# TG 46:3

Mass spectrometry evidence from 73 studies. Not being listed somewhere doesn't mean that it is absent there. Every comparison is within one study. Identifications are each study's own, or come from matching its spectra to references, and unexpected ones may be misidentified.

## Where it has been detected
  blood plasma (Homo sapiens); 15 studies
  blood serum (Homo sapiens); 7 studies
  blood plasma (Mus musculus); 4 studies
  liver (Mus musculus); 4 studies
  subcutaneous adipose tissue (Homo sapiens); 3 studies
  feces (Homo sapiens); 3 studies
  sciatic nerve (Mus musculus); 3 studies
  visceral adipose tissue (Homo sapiens); 2 studies
  Huh-7 Lok cells (Homo sapiens); 2 studies
  liver (Homo sapiens); 2 studies
  lung airways (Mus musculus); 2 studies
  heart (Mus musculus); 2 studies
  blood plasma (Rattus norvegicus); 2 studies
  eggs (Aedes albopictus); 1 study
  duodenum (Canis lupus familiaris); 1 study
  ileum (Canis lupus familiaris); 1 study
  head (Drosophila melanogaster); 1 study
  adipocytes (Homo sapiens); 1 study
  dried blood spots (Homo sapiens); 1 study
  Huh7 cells (Homo sapiens); 1 study
  GSC 8-11 cells (Homo sapiens); 1 study
  pancreatic cyst fluid (Homo sapiens); 1 study
  K562 cells (Homo sapiens); 1 study
  tongue (Homo sapiens); 1 study
  22Rv1 cells (Homo sapiens); 1 study
  hepatocytes (Homo sapiens); 1 study
  HCT116 cells (Homo sapiens); 1 study
  thyroid (Homo sapiens); 1 study
  aortic valve (Homo sapiens); 1 study
  vitreous humor (Homo sapiens); 1 study
  Hep3B cells (Homo sapiens); 1 study
  gastric antrum (Mus musculus); 1 study
  gastric corpus (Mus musculus); 1 study
  dorsal root ganglion (Mus musculus); 1 study
  macrophages (Mus musculus); 1 study
  skeletal muscle (Mus musculus); 1 study
  cecum (Mus musculus); 1 study
  cecum (Mus musculus with Bacteroides thetaiotaomicron); 1 study
  kidney (Mus musculus); 1 study
  cerebellum (Mus musculus); 1 study
  cerebral cortex (Mus musculus); 1 study
  hippocampus (Mus musculus); 1 study
  hypothalamus (Mus musculus); 1 study
  medulla (Mus musculus); 1 study
  midbrain (Mus musculus); 1 study
  olfactory bulb (Mus musculus); 1 study
  pons (Mus musculus); 1 study
  thalamus (Mus musculus); 1 study
  ear skin (Mus musculus); 1 study
  blood serum (Mus musculus); 1 study
  inguinal adipose tissue (Mus musculus); 1 study
  perigonadal adipose tissue (Mus musculus); 1 study
  MC38 tumor (Mus musculus); 1 study
  visceral adipose tissue (Mus musculus); 1 study
  portal vein plasma (Mus musculus); 1 study
  cecal contents (Mus musculus); 1 study
  supraspinatus muscle (Rattus norvegicus); 1 study
  distal colon (Rattus norvegicus); 1 study
  colon (Rattus norvegicus); 1 study
  intestinal neoplasm (Rattus norvegicus); 1 study
  blood serum (Rattus norvegicus); 1 study
  fruit (Solanum lycopersicum); 1 study
  feces (microbial community with Homo sapiens); 1 study

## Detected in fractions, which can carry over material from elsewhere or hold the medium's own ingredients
  culture medium (Homo sapiens); 1 study
  gastric antrum, isolated glands (Mus musculus); 1 study
  gastric corpus, isolated glands (Mus musculus); 1 study

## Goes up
  blood plasma of mice | db/db diabetic vs db/m control | 4x (n=5)
  blood plasma of healthy adults in a meal-challenge crossover study | 2 h after GLA-rich meal vs fasting baseline | 17x (n=22)
  blood plasma of healthy adults in a meal-challenge crossover study | 2 h after control fat meal vs fasting baseline | 8.5x (n=20)
  blood plasma of healthy adult volunteers | 2 h vs 0 h after a control-fat meal | 5.1x (n=20)
  blood plasma of healthy adult volunteers | 4 h vs 0 h after a control-fat meal | 4.2x (n=20)
  blood plasma of healthy adult volunteers | 2 h vs 0 h after a gamma-linolenic acid (borage oil) meal | 14x (n=22)
  blood plasma of healthy adult volunteers | 4 h vs 0 h after a gamma-linolenic acid (borage oil) meal | 11x (n=22)
  blood plasma of healthy adults | 2 h after control fat meal vs before the meal | 5.6x (n=20)
  blood plasma of healthy adults | 4 h after control fat meal vs before the meal | 4.5x (n=20)
  blood plasma of healthy adults | 2 h after GLA-rich borage oil meal vs before the meal | 11x (n=22)
  blood plasma of healthy adults | 4 h after GLA-rich borage oil meal vs before the meal | 8.4x (n=22)
  blood plasma of healthy adults | 2 h vs 0 h after control fat meal | 6.3x (n=20)
  blood plasma of healthy adults | 4 h vs 0 h after control fat meal | 4.9x (n=20)
  blood plasma of healthy adults | 2 h vs 0 h after gamma-linolenic acid fat meal | 12x (n=22)
  blood plasma of healthy adults | 4 h vs 0 h after gamma-linolenic acid fat meal | 8.9x (n=22)
  blood plasma of healthy adults | 2 h vs 0 h after a control fat meal | 7x (n=20)
  blood plasma of healthy adults | 4 h vs 0 h after a control fat meal | 6.3x (n=20)
  blood plasma of healthy adults | 2 h vs 0 h after a gamma-linolenic acid-rich fat meal | 18x (n=22)
  blood plasma of healthy adults | 4 h vs 0 h after a gamma-linolenic acid-rich fat meal | 13x (n=22)
  blood plasma of healthy adult volunteers | 2 h after GLA fat meal vs baseline | 26x (n=22)
  blood plasma of healthy adult volunteers | 4 h after GLA fat meal vs baseline | 20x (n=22)
  blood plasma of healthy adult volunteers | 2 h after control fat meal vs baseline | 11x (n=20)
  blood plasma of healthy adult volunteers | 4 h after control fat meal vs baseline | 8.1x (n=20)
  blood plasma of healthy adult humans | 2 h vs 0 h after control fat meal | 15x (n=20)
  blood plasma of healthy adult humans | 4 h vs 0 h after control fat meal | 12x (n=20)
  blood plasma of healthy adult humans | 2 h vs 0 h after gamma-linolenic acid fat meal | 28x (n=22)
  blood plasma of healthy adult humans | 4 h vs 0 h after gamma-linolenic acid fat meal | 21x (n=22)
  blood plasma of healthy adults | 4 h after control fat meal vs before the meal | 12x (n=20)
  blood plasma of healthy adults | 2 h after GLA-rich borage oil meal vs before the meal | 43x (n=22)
  blood plasma of healthy adults | 4 h after GLA-rich borage oil meal vs before the meal | 30x (n=22)
  blood plasma of healthy adults | 4 h after control fat meal vs before the meal | 11x (n=20)
  blood plasma of healthy adults | 4 h after gamma-linolenic acid (borage oil) meal vs before the meal | 16x (n=22)
  blood plasma of healthy adult volunteers | enteral nutrition diet vs omnivore diet, day 5 | 7x (n=9)
  plasma of female mice with experimental autoimmune encephalomyelitis | lauric acid-rich diet vs normal chow, both with vehicle | 13x (n=9)
  blood plasma of rats fed a high-fat diet | after meal vs before meal, high-fat diet | 5.1x (n=10)
  serum from older men | diabetes vs non-diabetic controls | 2x (n=5)
  dried blood spots from older men | diabetes vs non-diabetic controls | 1.7x (n=5)
  stool of healthy adult volunteers | exclusive enteral nutrition diet vs omnivore diet | 7.2x (n=10)
  stool of healthy adult volunteers | vegan diet vs omnivore diet | 2.8x (n=8)
  human HCT 116 colon carcinoma cells | outer layer of 3D spheroid vs 2D monolayer | 9.3x (n=4)
  microdissected lung airways of adult male BALB/c mice | ozone vs filtered air, saline-sensitized | 1.7x (n=8)
  left supraspinatus muscle of rats | 10 days after rotator cuff tear vs before tear | 8.3x (n=5)
  left supraspinatus muscle of rats | 30 days after rotator cuff tear vs before tear | 9x (n=5)
  left supraspinatus muscle of rats | 60 days after rotator cuff tear vs before tear | 26x (n=5)
  visceral white adipose tissue pools from humans | obese vs lean, visceral depot | 1.9x (n=3)

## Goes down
  plasma of obese postmenopausal breast cancer survivors on the Ornish diet weight-loss program | 1 month vs baseline on the Ornish diet | 2.7x (n=10)
  plasma of obese postmenopausal breast cancer survivors on the Ornish diet weight-loss program | 6 months vs baseline on the Ornish diet | 2.9x (n=10)
  plasma of obese postmenopausal breast cancer survivors on the South Beach diet weight-loss program | 1 month vs baseline on the South Beach diet | 2.6x (n=10)
  blood plasma of male C57BL/6 mice | high-fat diet vs control diet, at 16 weeks | 1.6x (n=10)
  blood plasma of rats fed a high-fat diet vs blood plasma of rats fed a low-fat control diet | high-fat diet vs low-fat control diet, before meal | 3.4x (n=10)
  serum of adult male and female Sprague-Dawley rats | repeated closed-head impacts vs sham, 4 h after | 2.5x (n=11)
  serum of adult mice | fasted vs fed in TgL mice after tamoxifen | 3.9x (n=4)
  colon of rats | fish oil vs no fish oil, both with AOM | 2.3x (n=3)
  dorsal root ganglia of male C57BL/6 mice | diet reversal to 10% fat vs continued high-fat diet, at 24 weeks | 2.1x (n=10)
  dorsal root ganglia of male C57BL/6 mice | diet reversal to 10% fat vs continued high-fat diet, both with streptozotocin, at 24 weeks | 1.9x (n=10)
  ear skin of mice at 10 weeks of age | Spade vs wild type at 10 weeks | 3.7x (n=3)
  microdissected lung airways of adult male BALB/c mice | house dust mite sensitization vs saline, filtered air | 2.2x (n=8)